== Canis lupus CHP1 (Calcineurin like EF-hand protein 1) [E2RPH3] ==

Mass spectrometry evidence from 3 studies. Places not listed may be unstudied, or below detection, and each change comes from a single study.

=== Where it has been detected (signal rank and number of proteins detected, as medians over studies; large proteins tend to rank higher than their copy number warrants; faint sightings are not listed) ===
endothelial colony-forming cells | no. 2300 of 7200 (1 study)

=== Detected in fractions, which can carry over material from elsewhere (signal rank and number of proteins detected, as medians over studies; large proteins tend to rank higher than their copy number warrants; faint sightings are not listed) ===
jejunum, mucus | no. 760 of 3500 (1 study)

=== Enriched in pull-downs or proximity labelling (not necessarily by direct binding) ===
claudin 10b pull-down vs GFP alone, in anti-GFP pull-downs from MDCK-C7 cells expressing tagged human claudins or GFP: 3.4-fold (n=4)
claudin 11 pull-down vs GFP alone, in anti-GFP pull-downs from MDCK-C7 cells expressing tagged human claudins or GFP: 3.2-fold (n=4)
claudin 12 pull-down vs GFP alone, in anti-GFP pull-downs from MDCK-C7 cells expressing tagged human claudins or GFP: 2.1-fold (n=4)
claudin 15 pull-down vs GFP alone, in anti-GFP pull-downs from MDCK-C7 cells expressing tagged human claudins or GFP: 2.5-fold (n=4); this study has 3 more such comparisons